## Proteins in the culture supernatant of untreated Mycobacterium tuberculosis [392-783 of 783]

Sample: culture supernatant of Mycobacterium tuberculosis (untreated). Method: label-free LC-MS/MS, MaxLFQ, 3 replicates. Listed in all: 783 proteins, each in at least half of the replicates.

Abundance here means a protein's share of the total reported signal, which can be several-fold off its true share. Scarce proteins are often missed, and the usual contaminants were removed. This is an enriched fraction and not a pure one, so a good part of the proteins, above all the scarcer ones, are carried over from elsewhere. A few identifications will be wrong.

392. prfA – Peptide chain release factor 1 [0.045%]
393. galE1 – UDP-glucose 4-epimerase [0.044%]
394. cmaA2 – Cyclopropane mycolic acid synthase 2 [0.044%]
395. tesB2 – Probable acyl-CoA thioesterase II TesB2 (TEII) [0.044%]
396. nusB – Transcription antitermination protein NusB [0.044%]
397. purT [0.044%]
398. Rv0296c – Probable sulfatase [0.044%]
399. fadE8 – Probable acyl-CoA dehydrogenase FadE8 [0.044%]
400. rmlB – dTDP-glucose 4,6-dehydratase [0.044%]
401. Rv0637 – UPF0336 protein Rv0637 [0.044%]
402. hisC – Histidinol-phosphate aminotransferase [0.044%]
403. lppX – Putative phthiocerol dimycocerosate transporter LppX [0.043%]
404. Rv0144 – Probable transcriptional regulatory protein (possibly TetR-family) [0.043%]
405. secA2 – Protein translocase subunit SecA 2 [0.043%]
406. Rv3368c – Possible oxidoreductase [0.043%]
407. rpsP – Small ribosomal subunit protein bS16 [0.043%]
408. gltB – Glutamate synthase [NADPH] large chain [0.043%]
409. pfkA – ATP-dependent 6-phosphofructokinase [0.043%]
410. rraA – Putative 4-hydroxy-4-methyl-2-oxoglutarate aldolase [0.043%]
411. rpsC – Small ribosomal subunit protein uS3 [0.043%]
412. clpC1 – ATP-dependent Clp protease ATP-binding subunit ClpC1 [0.042%]
413. argC – N-acetyl-gamma-glutamyl-phosphate reductase [0.042%]
414. gcvH – Glycine cleavage system H protein [0.042%]
415. rpsG – Small ribosomal subunit protein uS7 [0.042%]
416. Rv0247c – Probable succinate dehydrogenase [iron-sulfur subunit] (succinic dehydrogenase) [0.042%]
417. echA15 – Probable enoyl-CoA hydratase EchA15 (enoyl hydrase) (unsaturated acyl-CoA hydratase) (crotonase) [0.042%]
418. ilvH – Putative acetolactate synthase small subunit [0.041%]
419. purD – Phosphoribosylamine--glycine ligase [0.041%]
420. ispH2 – 4-hydroxy-3-methylbut-2-enyl diphosphate reductase 2 [0.04%]
421. Rv2251 – Possible flavoprotein [0.04%]
422. Rv2114 – Conserved protein [0.04%]
423. hupB – DNA-binding protein HupB [0.04%]
424. dapF – Diaminopimelate epimerase [0.04%]
425. thyX – Flavin-dependent thymidylate synthase [0.04%]
426. fabD – Malonyl CoA-acyl carrier protein transacylase [0.04%]
427. Rv2953 – Trans-acting enoyl reductase [0.04%]
428. bcpB – Putative peroxiredoxin Rv1608c [0.04%]
429. hsaG – Propanal dehydrogenase (CoA-propanoylating) [0.04%]
430. dapE – Putative succinyl-diaminopimelate desuccinylase DapE [0.039%]
431. fadD15 – Long-chain-fatty-acid--CoA ligase FadD15 [0.039%]
432. sigA – RNA polymerase sigma factor SigA [0.039%]
433. metZ – O-succinylhomoserine sulfhydrylase [0.039%]
434. mcr – Alpha-methylacyl-CoA racemase [0.039%]
435. glmM – Phosphoglucosamine mutase [0.039%]
436. chdC – Coproheme decarboxylase [0.039%]
437. fadD14 – Probable medium chain fatty-acid-CoA ligase FadD14 (fatty-acid-CoA synthetase) (fatty-acid-CoA synthase) [0.039%]
438. Rv1117 – Conserved protein [0.038%]
439. accE5 – Biotin-dependent acetyl-/propionyl-coenzyme A carboxylase epsilon subunit [0.038%]
440. priA – Phosphoribosyl isomerase A [0.038%]
441. mmaA4 – Hydroxymycolate synthase MmaA4 [0.038%]
442. Rv3404c – dTDP-4-amino-4,6-dideoxyglucose formyltransferase [0.038%]
443. prcA – Proteasome subunit alpha [0.038%]
444. Rv1722 – Possible carboxylase [0.038%]
445. folC – Dihydrofolate synthase/folylpolyglutamate synthase [0.038%]
446. bkdC – Dihydrolipoyllysine-residue acyltransferase component of branched-chain alpha-ketoacid dehydrogenase complex [0.038%]
447. Rv0332 – Conserved protein [0.037%]
448. Rv1463 – Probable conserved ATP-binding protein ABC transporter [0.037%]
449. prcB – Proteasome subunit beta [0.037%]
450. Rv0331 – Possible dehydrogenase/reductase [0.037%]
451. rplA – Large ribosomal subunit protein uL1 [0.036%]
452. gcvP – Probable glycine dehydrogenase (decarboxylating) [0.036%]
453. Rv2927c – Uncharacterized protein Rv2927c [0.036%]
454. aspS – Aspartate--tRNA(Asp/Asn) ligase [0.036%]
455. Rv2624c – Universal stress protein Rv2624c [0.036%]
456. pat – Aromatic amino acid aminotransferase [0.036%]
457. Rv2141c – Conserved protein [0.035%]
458. aroG – Phospho-2-dehydro-3-deoxyheptonate aldolase AroG [0.035%]
459. tesA – Thioesterase TesA [0.035%]
460. hemB – Delta-aminolevulinic acid dehydratase [0.035%]
461. lysS1 – Lysine--tRNA ligase 1 [0.035%]
462. Rv2298 – Uncharacterized oxidoreductase Rv2298 [0.035%]
463. argH – Argininosuccinate lyase [0.034%]
464. Rv2694c – Conserved protein [0.034%]
465. rpsH – Small ribosomal subunit protein uS8 [0.034%]
466. tyrS – Tyrosine--tRNA ligase [0.034%]
467. accD6 – Biotin-dependent acetyl-/propionyl-coenzyme A carboxylase beta6 subunit [0.034%]
468. argD – Acetylornithine aminotransferase [0.034%]
469. dhaA – Haloalkane dehalogenase 3 [0.034%]
470. devS – Oxygen sensor histidine kinase response regulator DevS/DosS [0.033%]
471. alaS – Alanine--tRNA ligase [0.033%]
472. Rv0911 – Conserved protein [0.033%]
473. glnB – Nitrogen regulatory protein P-II [0.033%]
474. dnaJ1 – Chaperone protein DnaJ 1 [0.033%]
475. Rv3778c – Uncharacterized protein Rv3778c [0.033%]
476. fadE16 – Possible acyl-CoA dehydrogenase FadE16 [0.033%]
477. Rv2766c – Probable short-chain type dehydrogenase/reductase [0.033%]
478. Rv0079 – Dormancy associated translation inhibitor [0.033%]
479. aldC – Probable aldehyde dehydrogenase AldC [0.032%]
480. Rv0480c – Hydrolase Rv0480c [0.032%]
481. relB – Antitoxin RelB [0.032%]
482. aroC – Chorismate synthase [0.032%]
483. ftsZ – Cell division protein FtsZ [0.032%]
484. Rv2228c – Bifunctional protein Rv2228c [0.032%]
485. kdc – Alpha-keto-acid decarboxylase [0.032%]
486. Rv2406c – Conserved protein [0.032%]
487. Rv3134c – Universal stress protein Rv3134c [0.032%]
488. icd-1 – Isocitrate dehydrogenase [NADP] 1 [0.032%]
489. carB – Carbamoyl phosphate synthase large chain [0.032%]
490. zwf2 – Glucose-6-phosphate 1-dehydrogenase 2 [0.031%]
491. Rv0315 – Possible beta-1,3-glucanase precursor [0.031%]
492. sigH – ECF RNA polymerase sigma factor SigH [0.031%]
493. trpS – Tryptophan--tRNA ligase [0.031%]
494. ilvG – Acetolactate synthase large subunit IlvG [0.031%]
495. argJ – Arginine biosynthesis bifunctional protein ArgJ [0.031%]
496. rplE – Large ribosomal subunit protein uL5 [0.031%]
497. Rv1899c – Uncharacterized protein Rv1899c [0.031%]
498. Rv0088 – Uncharacterized protein Rv0088 [0.03%]
499. Rv2716 – Uncharacterized protein Rv2716 [0.03%]
500. hisS – Histidine--tRNA ligase [0.03%]
501. topA – DNA topoisomerase 1 [0.03%]
502. mrr – Probable restriction system protein Mrr [0.03%]
503. gpm2 – Acid phosphatase [0.03%]
504. mmsB – Probable 3-hydroxyisobutyrate dehydrogenase [0.03%]
505. mmaA2 – Cyclopropane mycolic acid synthase MmaA2 [0.03%]
506. ppsE – Phenolphthiocerol/phthiocerol polyketide synthase subunit E [0.03%]
507. lysA – Diaminopimelate decarboxylase [0.03%]
508. apeB – Probable M18 family aminopeptidase 2 [0.029%]
509. rplI – Large ribosomal subunit protein bL9 [0.029%]
510. fbpC – Diacylglycerol acyltransferase/mycolyltransferase Ag85C [0.029%]
511. gltD – Glutamate synthase [NADPH] small chain [0.029%]
512. purA – Adenylosuccinate synthetase [0.029%]
513. hsaC – Iron-dependent extradiol dioxygenase [0.029%]
514. nrdF2 – Ribonucleoside-diphosphate reductase subunit beta nrdF2 [0.029%]
515. ilvA – L-threonine dehydratase biosynthetic IlvA [0.029%]
516. fadD36 – Probable fatty-acid-CoA ligase FadD36 (fatty-acid-CoA synthetase) (fatty-acid-CoA synthase) [0.029%]
517. mtp – Pilin [0.029%]
518. icl – Isocitrate lyase [0.029%]
519. Rv3818 – Putative Rieske 2Fe-2S iron-sulfur protein Rv3818 [0.029%]
520. thyA – Thymidylate synthase ThyA [0.028%]
521. citA – Putative citrate synthase 2 [0.028%]
522. adhD – Putative alcohol dehydrogenase D [0.028%]
523. Rv2230c – GTP cyclohydrolase 1 type 2 homolog [0.028%]
524. citE – Citrate lyase subunit beta-like protein [0.028%]
525. fadD5 – Probable fatty-acid-CoA ligase FadD5 (fatty-acid-CoA synthetase) (fatty-acid-CoA synthase) [0.028%]
526. Rv1339 – Uncharacterized protein Rv1339 [0.027%]
527. fabH – Mycobacterial beta-ketoacyl-[acyl-carrier-protein] synthase III [0.027%]
528. Rv0042c – Possible transcriptional regulatory protein (probably MarR-family) [0.027%]
529. hemD – Probable uroporphyrin-III C-methyltransferase HemD (uroporphyrinogen III methylase) (urogen III methylase) (SUMT) (urogen III methylase) (UROM) [0.027%]
530. Rv2149c – Purine nucleoside phosphorylase Rv2149c [0.027%]
531. Rv2411c – Uncharacterized protein Rv2411c [0.027%]
532. nusA – Transcription termination/antitermination protein NusA [0.026%]
533. polA – DNA polymerase I [0.026%]
534. Rv0654 – Carotenoid cleavage oxygenase [0.026%]
535. Rv0433 – Putative glutamate--cysteine ligase 2 [0.026%]
536. rpsQ – Small ribosomal subunit protein uS17 [0.026%]
537. Rv1377c – Putative transferase [0.026%]
538. argS – Arginine--tRNA ligase [0.026%]
539. Rv3079c – Conserved protein [0.026%]
540. ppk – Polyphosphate kinase [0.026%]
541. gadB – Probable glutamate decarboxylase GadB [0.026%]
542. Rv1322A – Conserved protein [0.026%]
543. galU [0.026%]
544. fadE24 – Probable acyl-CoA dehydrogenase FadE24 [0.026%]
545. arcA – Arginine deiminase [0.025%]
546. gdh – NAD-specific glutamate dehydrogenase [0.025%]
547. orn – Oligoribonuclease [0.025%]
548. add – Adenosine deaminase [0.025%]
549. pdxH – Pyridoxine 5'-phosphate oxidase [0.025%]
550. kshA – 3-ketosteroid-9-alpha-monooxygenase, oxygenase component [0.025%]
551. Rv3099c – Conserved protein [0.025%]
552. hsaF – 4-hydroxy-2-oxohexanoate aldolase [0.025%]
553. inhA – Enoyl-[acyl-carrier-protein] reductase [NADH] [0.025%]
554. Rv1546 – Uncharacterized protein Rv1546 [0.025%]
555. Rv0036c – Uncharacterized protein Rv0036c [0.025%]
556. pks2 – Phthioceranic/hydroxyphthioceranic acid synthase [0.025%]
557. Rv3399 – Putative S-adenosyl-L-methionine-dependent methyltransferase Rv3399 [0.025%]
558. rplX – Large ribosomal subunit protein uL24 [0.025%]
559. Rv2901c – Uncharacterized protein Rv2901c [0.025%]
560. narL – Probable transcriptional regulatory protein NarL [0.025%]
561. glf – UDP-galactopyranose mutase [0.025%]
562. Rv1257c – Probable oxidoreductase [0.025%]
563. Rv0347 – Probable conserved membrane protein [0.025%]
564. secA1 – Protein translocase subunit SecA 1 [0.025%]
565. eccA3 – ESX-3 secretion system protein EccA3 [0.024%]
566. nuoG – NADH-quinone oxidoreductase subunit G [0.024%]
567. sppA – Possible protease IV SppA (endopeptidase IV) (signal peptide peptidase) [0.024%]
568. map-1 – Methionine aminopeptidase 1 [0.024%]
569. ileS – Isoleucine--tRNA ligase [0.024%]
570. bkdB – 3-methyl-2-oxobutanoate dehydrogenase subunit beta [0.024%]
571. hemE – Uroporphyrinogen decarboxylase [0.024%]
572. Rv3485c – Probable short-chain type dehydrogenase/reductase [0.024%]
573. Rv0074 – Conserved protein [0.024%]
574. fadE7 – Acyl-CoA dehydrogenase FadE7 [0.024%]
575. Rv2765 – Probable alanine rich hydrolase [0.024%]
576. mmpS5 – Siderophore export accessory protein MmpS5 [0.024%]
577. Rv2629 – Uncharacterized protein Rv2629 [0.024%]
578. Rv0457c – Probable peptidase [0.024%]
579. treS – Trehalose synthase/amylase TreS [0.024%]
580. rpmG2 – Large ribosomal subunit protein bL33B [0.023%]
581. Rv0939 – Possible bifunctional enzyme: 2-hydroxyhepta-2,4-diene-1,7-dioate isomerase (HHDD isomerase) + cyclase/dehydrase [0.023%]
582. cysK1 – O-acetylserine sulfhydrylase [0.023%]
583. pyrG – CTP synthase [0.023%]
584. Rv2314c – Conserved protein [0.023%]
585. bkdA – 3-methyl-2-oxobutanoate dehydrogenase subunit alpha [0.023%]
586. hisG – ATP phosphoribosyltransferase [0.023%]
587. Rv3863 – Unknown alanine rich protein [0.023%]
588. pgmA – Probable phosphoglucomutase PgmA (glucose phosphomutase) (PGM) [0.023%]
589. fadD29 – 4-hydroxyphenylalkanoate adenylyltransferase [0.023%]
590. rplJ – Large ribosomal subunit protein uL10 [0.023%]
591. gabT – 4-aminobutyrate aminotransferase [0.023%]
592. nuoC – NADH-quinone oxidoreductase subunit C [0.023%]
593. Rv2074 – F420H(2)-dependent biliverdin reductase [0.023%]
594. atsA – Possible arylsulfatase AtsA (aryl-sulfate sulphohydrolase) (arylsulphatase) [0.022%]
595. Rv3777 – Probable oxidoreductase [0.022%]
596. Rv1864c – Conserved protein [0.022%]
597. Rv3200c – Possible transmembrane cation transporter [0.022%]
598. fadE26 – Acyl-CoA dehydrogenase FadE26 [0.022%]
599. fabG3 – 3-alpha-(or 20-beta)-hydroxysteroid dehydrogenase [0.022%]
600. fadE35 – Probable acyl-CoA dehydrogenase FadE35 [0.022%]
601. Rv0712 – Formylglycine-generating enzyme [0.022%]
602. Rv3198A – Putative glutaredoxin Rv3198A [0.022%]
603. purB – Probable adenylosuccinate lyase PurB (adenylosuccinase) (ASL) (ASASE) [0.022%]
604. rpsR1 – Small ribosomal subunit protein bS18A [0.022%]
605. rplC – Large ribosomal subunit protein uL3 [0.022%]
606. mshB – 1D-myo-inositol 2-acetamido-2-deoxy-alpha-D-glucopyranoside deacetylase [0.022%]
607. acsA – Acetyl-coenzyme A synthetase [0.021%]
608. Rv1593c – Conserved protein [0.021%]
609. Rv1893 – Conserved hypothetical protein [0.021%]
610. Rv2135c – Conserved protein [0.021%]
611. umaA – S-adenosylmethionine-dependent methyltransferase UmaA [0.021%]
612. mpa – Proteasome-associated ATPase [0.021%]
613. dop – Pup deamidase/depupylase [0.021%]
614. gabD2 – Putative succinate-semialdehyde dehydrogenase [NADP(+)] 2 [0.021%]
615. Rv1771 – L-gulono-1,4-lactone dehydrogenase [0.021%]
616. rplR – Large ribosomal subunit protein uL18 [0.021%]
617. rmlA – Glucose-1-phosphate thymidylyltransferase [0.021%]
618. Rv0813c – Peroxynitrite isomerase 2 [0.021%]
619. Rv1404 – Probable transcriptional regulatory protein [0.021%]
620. rpsM – Small ribosomal subunit protein uS13 [0.021%]
621. glpK – Glycerol kinase [0.021%]
622. ribBA – Riboflavin biosynthesis protein RibBA [0.02%]
623. trmI – tRNA (adenine(58)-N(1))-methyltransferase TrmI [0.02%]
624. Rv0274 – Conserved protein [0.02%]
625. lipI – Esterase LipI [0.02%]
626. Rv0075 – Probable aminotransferase [0.02%]
627. Rv0546c – Conserved protein [0.02%]
628. dut – Deoxyuridine 5'-triphosphate nucleotidohydrolase [0.02%]
629. Rv3272 – Probable fatty acyl-CoA transferase Rv3272 [0.02%]
630. Rv2923c – Uncharacterized protein Rv2923c [0.02%]
631. epiA – Probable nucleotide-sugar epimerase EpiA [0.02%]
632. fadE19 – Possible acyl-CoA dehydrogenase FadE19 (MMGC) [0.02%]
633. mkl – Probable ribonucleotide transport ATP-binding protein mkl [0.02%]
634. rplU – Large ribosomal subunit protein bL21 [0.02%]
635. Rv3311 – Conserved protein [0.02%]
636. fadD23 – Long-chain-fatty-acid--AMP ligase FadD23 [0.02%]
637. Rv1543 – Uncharacterized oxidoreductase Rv1543 [0.019%]
638. Rv1061 – Conserved protein [0.019%]
639. atsB – Probable arylsulfatase AtsB (aryl-sulfate sulphohydrolase) (sulfatase) [0.019%]
640. pheS – Phenylalanine--tRNA ligase alpha subunit [0.019%]
641. metG – Methionine--tRNA ligase [0.019%]
642. rplD – Large ribosomal subunit protein uL4 [0.019%]
643. Rv3856c – Conserved hypothetical protein [0.019%]
644. Rv1637c – Conserved protein [0.019%]
645. moeZ – Probable adenylyltransferase/sulfurtransferase MoeZ [0.019%]
646. sseB – Putative thiosulfate sulfurtransferase SseB [0.019%]
647. Rv0580c – Conserved protein [0.019%]
648. leuD – 3-isopropylmalate dehydratase small subunit [0.019%]
649. gltX – Glutamate--tRNA ligase [0.019%]
650. rpsI – Small ribosomal subunit protein uS9 [0.019%]
651. upp – Uracil phosphoribosyltransferase [0.018%]
652. celA1 – Possible cellulase CelA1 (endoglucanase) (endo-1,4-beta-glucanase) (FI-cmcase) (carboxymethyl cellulase) [0.018%]
653. opcA – Putative OXPP cycle protein OpcA [0.018%]
654. Rv2237A – Conserved protein [0.018%]
655. pfkB – ATP-dependent 6-phosphofructokinase isozyme 2 [0.018%]
656. Rv1462 – Iron-sulfur cluster assembly SufBD family protein Rv1462 [0.018%]
657. rpmJ – Large ribosomal subunit protein bL36 [0.018%]
658. Rv2696c – Conserved alanine and glycine and valine rich protein [0.018%]
659. pmmA – Probable phosphomannomutase PmmA (PMM) (phosphomannose mutase) [0.018%]
660. cysO – Sulfur carrier protein CysO [0.018%]
661. grcC1 – Nonaprenyl diphosphate synthase [0.018%]
662. sdhA – Probable succinate dehydrogenase (flavoprotein subunit) SdhA (succinic dehydrogenase) (fumarate reductase) (fumarate dehydrogenase) (fumaric hydrogenase) [0.018%]
663. pheA – Prephenate dehydratase [0.018%]
664. gyrB – DNA gyrase subunit B [0.018%]
665. cds1 – L-cysteine desulfhydrase Cds1 [0.018%]
666. pncB2 – Nicotinate phosphoribosyltransferase pncB2 [0.017%]
667. ilvB1 – Acetolactate synthase large subunit IlvB1 [0.017%]
668. pgl – 6-phosphogluconolactonase [0.017%]
669. pstS1 – Phosphate-binding protein PstS 1 [0.017%]
670. Rv1683 – Possible bifunctional enzyme [0.017%]
671. carA – Carbamoyl phosphate synthase small chain [0.017%]
672. glmU – Bifunctional protein GlmU [0.016%]
673. eccA1 – ESX-1 secretion system protein EccA1 [0.016%]
674. pstP – Serine/threonine protein phosphatase PstP [0.016%]
675. ribH – 6,7-dimethyl-8-ribityllumazine synthase [0.016%]
676. gpsA2 – Glycerol-3-phosphate dehydrogenase [NAD(P)+] 2 [0.016%]
677. phoH2 – Protein PhoH2 [0.016%]
678. gpsA1 – Glycerol-3-phosphate dehydrogenase [NAD(P)+] 1 [0.016%]
679. Rv2522c – Conserved hypothetical protein [0.016%]
680. cysQ – 3'-phosphoadenosine 5'-phosphate phosphatase [0.016%]
681. csm6 – CRISPR system endoribonuclease Csm6 [0.016%]
682. gyrA – DNA gyrase subunit A [0.015%]
683. fadA6 – Steroid 3-ketoacyl-CoA thiolase FadA6 [0.015%]
684. Rv2257c – Conserved protein [0.015%]
685. recA – Protein RecA [0.015%]
686. Rv0439c – Probable dehydrogenase/reductase [0.015%]
687. Rv3720 – Probable fatty acid methyltransferase Rv3720 [0.015%]
688. Rv2028c – Universal stress protein Rv2028c [0.015%]
689. eis – N-acetyltransferase Eis [0.015%]
690. Rv2548A – Conserved protein [0.015%]
691. fadD19 – Medium/long-chain-fatty-acid--CoA/3-oxocholest-4-en-26-oate--CoA ligase [0.015%]
692. Rv0007 – Uncharacterized protein Rv0007 [0.014%]
693. Rv3719 – Conserved protein [0.014%]
694. Rv1692 – D-glycerol 3-phosphate phosphatase [0.014%]
695. Rv1260 – Uncharacterized protein Rv1260 [0.014%]
696. ligA – DNA ligase A [0.014%]
697. Rv1871c – Conserved protein [0.014%]
698. Rv2294 – Putative cystathionine beta-lyase [0.014%]
699. Rv1719 – HTH-type transcriptional regulator Rv1719 [0.014%]
700. Rv0634c – Possible glyoxalase II (hydroxyacylglutathione hydrolase) (GLX II) [0.013%]
701. fadD24 – Probable fatty-acid-AMP ligase FadD24 (fatty-acid-AMP synthetase) (fatty-acid-AMP synthase) [0.013%]
702. Rv1059 – Conserved protein [0.013%]
703. whiA – Probable cell division protein WhiA [0.013%]
704. rplB – Large ribosomal subunit protein uL2 [0.013%]
705. amiB1 – Probable amidohydrolase AmiB1 (aminohydrolase) [0.013%]
706. rplF – Large ribosomal subunit protein uL6 [0.013%]
707. hisN – Histidinol-phosphatase [0.013%]
708. lpqI – Beta-hexosaminidase LpqI [0.013%]
709. Rv2052c – Conserved protein [0.013%]
710. ppnK – NAD kinase [0.012%]
711. nrnA – Bifunctional oligoribonuclease and PAP phosphatase NrnA [0.012%]
712. metC [0.012%]
713. tgs1 – Probable diacyglycerol O-acyltransferase tgs1 [0.012%]
714. Rv1830 – Uncharacterized HTH-type transcriptional regulator Rv1830 [0.012%]
715. hsaE – Probable hydratase [0.012%]
716. Rv2680 – Conserved protein [0.012%]
717. Rv0147 – Probable aldehyde dehydrogenase (NAD+) dependent [0.012%]
718. Rv0913c – Possible dioxygenase [0.012%]
719. Rv2172c – Conserved protein [0.012%]
720. phoP – Possible two component system response transcriptional positive regulator PhoP [0.012%]
721. coaX – Type III pantothenate kinase [0.011%]
722. lat – L-lysine-epsilon aminotransferase [0.011%]
723. Rv1006 – Unknown protein [0.011%]
724. papA3 – Acyltransferase PapA3 [0.011%]
725. ggtA – Probable bifunctional acylase GgtA: cephalosporin acylase (GL-7ACA acylase) + gamma-glutamyltranspeptidase (GGT) [0.011%]
726. thrB – Homoserine kinase [0.011%]
727. Rv0769 – Uncharacterized oxidoreductase Rv0769 [0.011%]
728. aosR – Oxidative stress regulator AosR [0.011%]
729. prrA – Transcriptional regulatory protein PrrA [0.011%]
730. purN – Phosphoribosylglycinamide formyltransferase [0.011%]
731. nrdB – R2-like ligand binding oxidase [0.01%]
732. dnaJ2 – Chaperone protein DnaJ 2 [0.01%]
733. Rv2402 – Trehalase [0.01%]
734. pks5 – Mycocerosic acid synthase-like polyketide synthase [0.01%]
735. parB – Probable chromosome-partitioning protein ParB [0.01%]
736. trpD – Anthranilate phosphoribosyltransferase [0.01%]
737. Rv0161 – Possible oxidoreductase [0.01%]
738. Rv2409c – Conserved protein [0.0098%]
739. Rv0669c – Neutral ceramidase [0.0096%]
740. Rv1867 – Conserved protein [0.0096%]
741. Rv3237c – Conserved protein [0.0094%]
742. pafB – Protein PafB [0.0092%]
743. Rv3519 – Unknown protein [0.0086%]
744. Rv0552 – Conserved protein [0.0085%]
745. pafA – Pup--protein ligase [0.0084%]
746. Rv0613c – Unknown protein [0.0082%]
747. Rv1276c – Uncharacterized protein Rv1276c [0.0081%]
748. bioB – Biotin synthase [0.0081%]
749. pca – Probable pyruvate carboxylase Pca (pyruvic carboxylase) [0.008%]
750. Rv1245c – Probable short-chain type dehydrogenase/reductase [0.0079%]
751. mca – Mycothiol S-conjugate amidase [0.0078%]
752. zwf1 – Glucose-6-phosphate 1-dehydrogenase 1 [0.0078%]
753. folE – GTP cyclohydrolase 1 [0.0077%]
754. nadE – Glutamine-dependent NAD(+) synthetase [0.0077%]
755. Rv0311 – Unknown protein [0.0074%]
756. fprA – NADPH-ferredoxin reductase FprA [0.0074%]
757. Rv0518 – GDSL lipase Rv0518 [0.0074%]
758. ddn – Deazaflavin-dependent nitroreductase [0.0073%]
759. fadD7 – Probable fatty-acid-CoA ligase FadD7 (fatty-acid-CoA synthetase) (fatty-acid-CoA synthase) [0.0071%]
760. Rv1954A – Uncharacterized protein Rv1954A [0.0071%]
761. ddl – D-alanine--D-alanine ligase [0.0066%]
762. atpG – ATP synthase gamma chain [0.0065%]
763. glgX – Glycogen operon protein GlgX homolog [0.0063%]
764. Rv2683 – Conserved protein [0.0062%]
765. rocA – Probable pyrroline-5-carboxylate dehydrogenase RocA [0.0062%]
766. nat – Arylamine N-acetyltransferase [0.0061%]
767. argG – Argininosuccinate synthase [0.0058%]
768. Rv1944c – Conserved protein [0.0058%]
769. murB – UDP-N-acetylenolpyruvoylglucosamine reductase [0.0057%]
770. fadD1 – Possible fatty-acid-CoA ligase FadD1 (fatty-acid-CoA synthetase) (fatty-acid-CoA synthase) [0.0056%]
771. Rv3031 – Probable 1,4-alpha-glucan branching enzyme Rv3031 [0.0052%]
772. guaB – Inosine-5'-monophosphate dehydrogenase [0.0049%]
773. aroA – 3-phosphoshikimate 1-carboxyvinyltransferase [0.0045%]
774. Rv0794c – Probable oxidoreductase [0.0045%]
775. ispD – 2-C-methyl-D-erythritol 4-phosphate cytidylyltransferase [0.0045%]
776. vapB3 – Antitoxin VapB3 [0.0042%]
777. Rv3587c – Probable conserved membrane protein [0.004%]
778. punA – Purine nucleoside phosphorylase [0.004%]
779. Rv2531c – Probable amino acid decarboxylase [0.0038%]
780. rph – Ribonuclease PH [0.0038%]
781. galE3 [0.0035%]
782. Rv2345 – UPF0603 protein Rv2345 [0.0029%]
783. uvrD1 – ATP-dependent DNA helicase UvrD1 [0.0027%]